## Cecal bile acids and fatty acids in 129S6/SvEvTac mice on high-fat diet given metronidazole or placebo

129S6/SvEvTac mice were given metronidazole in drinking water from six weeks of age and then fed a 60% fat diet for four weeks. Placebo-treated mice on the same diet served as controls. Cecal contents were profiled by reversed-phase LC-MS in negative mode. Metronidazole targets anaerobic bacteria, which make up most of the cecal microbiota and carry out bile acid deconjugation and 7α-dehydroxylation.

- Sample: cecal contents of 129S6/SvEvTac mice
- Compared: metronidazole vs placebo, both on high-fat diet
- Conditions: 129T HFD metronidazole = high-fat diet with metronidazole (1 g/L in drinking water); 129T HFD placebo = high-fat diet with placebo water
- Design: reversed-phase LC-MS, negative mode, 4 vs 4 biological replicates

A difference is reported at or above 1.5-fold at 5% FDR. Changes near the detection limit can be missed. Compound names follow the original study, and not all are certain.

Of 32 compounds tested, 1 was higher and 11 lower in “129T HFD metronidazole” than in “129T HFD placebo”.

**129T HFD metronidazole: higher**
metabolite,fold,q
Taurocholic acid,4.1x,0.05

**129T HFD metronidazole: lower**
compound,fold,q
Taurodeoxycholic acid,6600x,6e-06
Deoxycholic acid,2900x,3e-07
alpha-Muricholic acid,50x,0.0003
beta-Muricholic acid,9.9x,0.03
Glycocholic acid,9.8x,0.02
Chenodeoxycholic acid,8.1x,0.03
Myristoleic acid,7x,0.009
Palmitoleic acid,6.1x,0.006
gamma-Linolenic acid,3.9x,0.03
5-HETE,2.8x,0.03

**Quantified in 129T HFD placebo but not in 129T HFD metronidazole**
compound,replicates detected
Lithocholic acid,4/4

The conjugated primary bile acid taurocholic acid rises, while secondary bile acids such as deoxycholic and taurodeoxycholic acid collapse and lithocholic acid is not detected. This is the pattern expected when bacterial bile acid metabolism is lost. Unconjugated muricholic and chenodeoxycholic acids also fall.